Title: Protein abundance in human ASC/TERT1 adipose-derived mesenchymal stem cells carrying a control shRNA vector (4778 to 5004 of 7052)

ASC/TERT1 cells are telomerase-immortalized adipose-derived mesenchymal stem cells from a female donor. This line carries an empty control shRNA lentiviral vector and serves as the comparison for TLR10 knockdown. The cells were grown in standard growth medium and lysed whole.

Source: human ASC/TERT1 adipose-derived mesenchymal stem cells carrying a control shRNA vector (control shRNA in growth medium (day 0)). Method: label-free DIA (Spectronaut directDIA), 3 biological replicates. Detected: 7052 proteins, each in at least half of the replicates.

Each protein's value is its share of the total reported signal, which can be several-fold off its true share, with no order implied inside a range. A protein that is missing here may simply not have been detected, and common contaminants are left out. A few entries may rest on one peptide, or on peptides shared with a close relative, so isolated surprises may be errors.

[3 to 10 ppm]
ABCA2 ATP-binding cassette sub-family A member 2
ADAMTSL1 ADAMTS-like protein 1
ADGRE5 Adhesion G protein-coupled receptor E5
AJUBA LIM domain-containing protein ajuba
ALDH1A3 Retinaldehyde dehydrogenase 3
ALG9 Alpha-1,2-mannosyltransferase ALG9
ALKBH3 Alpha-ketoglutarate-dependent dioxygenase alkB homolog 3
AMPH Amphiphysin
APBA1 Amyloid-beta A4 precursor protein-binding family A member 1
AQR RNA helicase aquarius
ARFGEF2 Brefeldin A-inhibited guanine nucleotide-exchange protein 2
ARNT Aryl hydrocarbon receptor nuclear translocator
ATF7IP Activating transcription factor 7-interacting protein 1
ATG16L1 Autophagy-related protein 16-1
ATP6V1G2 V-type proton ATPase subunit G 2
ATP9A Probable phospholipid-transporting ATPase IIA
B3GLCT Beta-1,3-glucosyltransferase
BBX HMG box transcription factor BBX
BCKDK Branched-chain alpha-ketoacid dehydrogenase kinase
BCL9L B-cell CLL/lymphoma 9-like protein
BLOC1S6 Biogenesis of lysosome-related organelles complex 1 subunit 6
BLTP2 Bridge-like lipid transfer protein family member 2
BTBD8 BTB/POZ domain-containing protein 8
BTN3A3 Butyrophilin subfamily 3 member A3
BUD23 18S rRNA (guanine-N(7))-methyltransferase
C1RL Complement C1r subcomponent-like protein
C1S Complement C1s subcomponent
CAMK4 Calcium/calmodulin-dependent protein kinase type IV
CASP8 Caspase-8
CAVIN4 Caveolae-associated protein 4
CCDC174 Coiled-coil domain-containing protein 174
CCDC88A Girdin
CCND1 G1/S-specific cyclin-D1
CDC26 Anaphase-promoting complex subunit CDC26
CDC37L1 Hsp90 co-chaperone Cdc37-like 1
CDK2 Cyclin-dependent kinase 2
CDKN1B Cyclin-dependent kinase inhibitor 1B
CENPV Centromere protein V
CEP41 Centrosomal protein of 41 kDa
CFH Complement factor H
CIR1 Corepressor interacting with RBPJ 1
CISD1 CDGSH iron-sulfur domain-containing protein 1
COQ5 2-methoxy-6-polyprenyl-1,4-benzoquinol methylase, mitochondrial
CRLF3 Cytokine receptor-like factor 3
CRTC3 CREB-regulated transcription coactivator 3
CYLD Ubiquitin carboxyl-terminal hydrolase CYLD
DPF3 Zinc finger protein DPF3
EBAG9 Receptor-binding cancer antigen expressed on SiSo cells
EFEMP2 EGF-containing fibulin-like extracellular matrix protein 2
EHMT2 Histone-lysine N-methyltransferase EHMT2
ELOVL5 Very long chain fatty acid elongase 5
ESF1 ESF1 homolog
EXOC6 Exocyst complex component 6
EXTL2 Exostosin-like 2
FAM133B/FAM133A Protein FAM133B
FAM180A Protein FAM180A
FBXL20 F-box/LRR-repeat protein 20
FBXO3 F-box only protein 3
FEZ2 Fasciculation and elongation protein zeta-2
FLAD1 FAD synthase
FMC1 Protein FMC1 homolog
FNBP4 Formin-binding protein 4
FURIN Furin
GALC Galactocerebrosidase
GALNT7 N-acetylgalactosaminyltransferase 7
GCA Grancalcin
GCC1 GRIP and coiled-coil domain-containing protein 1
GFM2 Ribosome-releasing factor 2, mitochondrial
GGA1 ADP-ribosylation factor-binding protein GGA1
GINM1 Glycoprotein integral membrane protein 1
GMEB2 Glucocorticoid modulatory element-binding protein 2
GNPAT Dihydroxyacetone phosphate acyltransferase
GPR108 Protein GPR108
GTF2H2 General transcription factor IIH subunit 2
GTF3C4 General transcription factor 3C polypeptide 4
HOXC8 Homeobox protein Hox-C8
HSD17B11 Estradiol 17-beta-dehydrogenase 11
HTT Huntingtin
IBA57 Iron-sulfur cluster assembly factor IBA57, mitochondrial
IFI44L Interferon-induced protein 44-like
IFRD1 Interferon-related developmental regulator 1
IFT88 Intraflagellar transport protein 88 homolog
IMPACT Protein IMPACT
INO80B INO80 complex subunit B
INPP5F Phosphatidylinositide phosphatase SAC2
INTS3 Integrator complex subunit 3
KCNAB2 Voltage-gated potassium channel subunit beta-2
KCNH6 Voltage-gated inwardly rectifying potassium channel KCNH6
KDM1B Lysine-specific histone demethylase 2
KDM5A Lysine-specific demethylase 5A
KEAP1 Kelch-like ECH-associated protein 1
KIAA1143 Uncharacterized protein KIAA1143
KIAA1191 Putative monooxygenase p33MONOX
KIFAP3 Kinesin-associated protein 3
KRR1 KRR1 small subunit processome component homolog
LAMA4 Laminin subunit alpha-4
LAMTOR5 Ragulator complex protein LAMTOR5
LARP4 La-related protein 4
LAYN Layilin
LEMD3 Inner nuclear membrane protein Man1
LPCAT4 Lysophospholipid acyltransferase LPCAT4
LRRC57 Leucine-rich repeat-containing protein 57
LTBP2 Latent-transforming growth factor beta-binding protein 2
MAEA E3 ubiquitin-protein transferase MAEA
MAML2 Mastermind-like protein 2
MEA1 Male-enhanced antigen 1
MED17 Mediator of RNA polymerase II transcription subunit 17
MED4 Mediator of RNA polymerase II transcription subunit 4
MGME1 Mitochondrial genome maintenance exonuclease 1
MICAL2 [F-actin]-monooxygenase MICAL2
MIER1 Mesoderm induction early response protein 1
MMP24OS Protein MMP24OS
MRPL27 Large ribosomal subunit protein bL27m
MRPS18C Small ribosomal subunit protein bS18m
MTM1 Myotubularin
MZT1 Mitotic-spindle organizing protein 1
NDC80 Kinetochore protein NDC80 homolog
NEBL Nebulette
NF1 Neurofibromin
NFKBIA NF-kappa-B inhibitor alpha
NFKBIE NF-kappa-B inhibitor epsilon
NKRF NF-kappa-B-repressing factor
NMRAL1 NmrA-like family domain-containing protein 1
NTAN1 Protein N-terminal asparagine amidohydrolase
NUP42 Nucleoporin NUP42
OBSL1 Obscurin-like protein 1
OGFOD1 Prolyl 3-hydroxylase OGFOD1
OR52B6 Olfactory receptor 52B6
OTUD7B OTU domain-containing protein 7B
OXA1L Mitochondrial inner membrane protein OXA1L
PANX1 Pannexin-1
PCDHGC3 Protocadherin gamma-C3
PEX10 Peroxisome biogenesis factor 10
PEX11B Peroxisomal membrane protein 11B
PHF1 PHD finger protein 1
PHYH Phytanoyl-CoA dioxygenase, peroxisomal
PIK3R2 Phosphatidylinositol 3-kinase regulatory subunit beta
PIK3R4 Phosphoinositide 3-kinase regulatory subunit 4
PLEKHF2 Pleckstrin homology domain-containing family F member 2
PNKD Probable thioesterase PNKD
POGZ Pogo transposable element with ZNF domain
POLR1A DNA-directed RNA polymerase I subunit RPA1
POLR3A DNA-directed RNA polymerase III subunit RPC1
POLR3D DNA-directed RNA polymerase III subunit RPC4
POMP Proteasome maturation protein
PPAN Suppressor of SWI4 1 homolog
PQBP1 Polyglutamine-binding protein 1
PRKAB2 5'-AMP-activated protein kinase subunit beta-2
PRKAG2 5'-AMP-activated protein kinase subunit gamma-2
PRKAR1B cAMP-dependent protein kinase type I-beta regulatory subunit
PRXL2A Peroxiredoxin-like 2A
PTGES2 Prostaglandin E synthase 2
PTGIS Prostacyclin synthase
PTPRM Receptor-type tyrosine-protein phosphatase mu
QPCTL Glutaminyl-peptide cyclotransferase-like protein
QRSL1 Glutamyl-tRNA(Gln) amidotransferase subunit A, mitochondrial
RBPJ Recombining binding protein suppressor of hairless
RDH13 Retinol dehydrogenase 13
REXO4 RNA exonuclease 4
RGL2 Ral guanine nucleotide dissociation stimulator-like 2
RHBDF1 Inactive rhomboid protein 1
RIC1 Guanine nucleotide exchange factor subunit RIC1
RINT1 RAD50-interacting protein 1
RIPOR2 Rho family-interacting cell polarization regulator 2
RMND5A E3 ubiquitin-protein transferase RMND5A
RNF26 E3 ubiquitin-protein ligase RNF26
ROBO1 Roundabout homolog 1
ROBO3 Roundabout homolog 3
RPP40 Ribonuclease P protein subunit p40
RRAD GTP-binding protein RAD
RTN4IP1 NAD(P)H oxidoreductase RTN4IP1, mitochondrial
SAMD1 Sterile alpha motif domain-containing protein 1
SAP30BP SAP30-binding protein
SEPHS2 Selenide, water dikinase 2
SERAC1 Protein SERAC1
SESN2 Sestrin-2
SESTD1 SEC14 domain and spectrin repeat-containing protein 1
SH3BP4 SH3 domain-binding protein 4
SIGMAR1 Sigma non-opioid intracellular receptor 1
SLC2A6 Solute carrier family 2, facilitated glucose transporter member 6
SLC30A9 Proton-coupled zinc antiporter SLC30A9, mitochondrial
SMG5 Nonsense-mediated mRNA decay factor SMG5
SMYD3 Histone-lysine N-methyltransferase SMYD3
SNX33 Sorting nexin-33
SPECC1 Cytospin-B
SPPL2B Signal peptide peptidase-like 2B
STARD3NL STARD3 N-terminal-like protein
STARD5 StAR-related lipid transfer protein 5
STK38L Serine/threonine-protein kinase 38-like
STX2 Syntaxin-2
SUDS3 Sin3 histone deacetylase corepressor complex component SDS3
TAB2 TGF-beta-activated kinase 1 and MAP3K7-binding protein 2
TAF10 Transcription initiation factor TFIID subunit 10
TAPBPL Tapasin-related protein
TBC1D10A TBC1 domain family member 10A
TECPR2 Tectonin beta-propeller repeat-containing protein 2
TES Testin
TEX15 Testis-expressed protein 15
TEX2 Testis-expressed protein 2
TGFB1 Transforming growth factor beta-1 proprotein
TIGAR Fructose-2,6-bisphosphatase TIGAR
TMED8 Protein TMED8
TMUB1 Transmembrane and ubiquitin-like domain-containing protein 1
TNFRSF10D Tumor necrosis factor receptor superfamily member 10D
TOMM20 Mitochondrial import receptor subunit TOM20 homolog
TRAF1 TNF receptor-associated factor 1
TRAF3 TNF receptor-associated factor 3
TRAPPC6B Trafficking protein particle complex subunit 6B
TRDMT1 tRNA (cytosine(38)-C(5))-methyltransferase
TRIAP1 TP53-regulated inhibitor of apoptosis 1
TRIM26 Tripartite motif-containing protein 26
TTI1 TELO2-interacting protein 1 homolog
TUBGCP4 Gamma-tubulin complex component 4
UBE2G1 Ubiquitin-conjugating enzyme E2 G1
UBE3B Ubiquitin-protein ligase E3B
UPP1 Uridine phosphorylase 1
URB1 Nucleolar pre-ribosomal-associated protein 1
USP36 Ubiquitin carboxyl-terminal hydrolase 36
USP40 Ubiquitin carboxyl-terminal hydrolase 40
UTP11 Probable U3 small nucleolar RNA-associated protein 11
VPS41 Vacuolar protein sorting-associated protein 41 homolog
VPS53 Vacuolar protein sorting-associated protein 53 homolog
VSNL1 Visinin-like protein 1
WDR54 WD repeat-containing protein 54
WLS Protein wntless homolog
XXYLT1 Xyloside xylosyltransferase 1
YARS2 Tyrosine--tRNA ligase, mitochondrial